Title: Arabidopsis thaliana Phytochromobilin:ferredoxin oxidoreductase, chloroplastic (HY2)

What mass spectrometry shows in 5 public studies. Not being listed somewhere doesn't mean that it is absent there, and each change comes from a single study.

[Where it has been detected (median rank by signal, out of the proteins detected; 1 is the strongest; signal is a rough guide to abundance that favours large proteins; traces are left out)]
  seedling	rank 2900 of 6100 (3 studies, 2200 to 3600)

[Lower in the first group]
  leaves of mature rosette of Arabidopsis thaliana | ciaf1-1 mutant vs wild type Col-0 | 1.4x (n=2)
  Arabidopsis thaliana plants | nitrogen starvation vs control with nitrogen, in atg5 knockout | 1.6x (n=4)